# proP (Low-affinity transport system proline permease II) in Klebsiella pneumoniae

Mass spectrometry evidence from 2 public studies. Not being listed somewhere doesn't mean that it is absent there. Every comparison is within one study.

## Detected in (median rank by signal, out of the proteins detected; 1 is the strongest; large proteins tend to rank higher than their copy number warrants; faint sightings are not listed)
  cultured cells: no. 1100 of 1900 (2 studies, 990 to 1200)

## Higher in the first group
  PaDBS1R1 (5.8 µmol/L) vs untreated, in sensitive strain [PaDBS1R1-sensitive Klebsiella pneumoniae grown in LB medium]: 1.7× (n=3)

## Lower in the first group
  resistant vs sensitive strain, both grown with 5.8 µmol/L PaDBS1R1 [PaDBS1R1-resistant Klebsiella pneumoniae grown in LB medium vs PaDBS1R1-sensitive Klebsiella pneumoniae grown in LB medium]: 2.5× (n=3)